**METAP2 Methionine aminopeptidase 2, Macaca fascicularis**

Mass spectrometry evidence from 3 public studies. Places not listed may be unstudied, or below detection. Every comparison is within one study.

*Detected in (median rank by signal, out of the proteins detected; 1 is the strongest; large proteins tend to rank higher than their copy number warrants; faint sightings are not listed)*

- liver; #1500 of 4300 (1 study)
- spinal cord; #1800 of 5200 (1 study)
- cerebral cortex; #2200 of 5300 (1 study)

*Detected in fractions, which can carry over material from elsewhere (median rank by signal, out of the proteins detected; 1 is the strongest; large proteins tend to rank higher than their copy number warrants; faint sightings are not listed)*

- cerebral cortex, synaptosomes; #1600 of 7900 (1 study)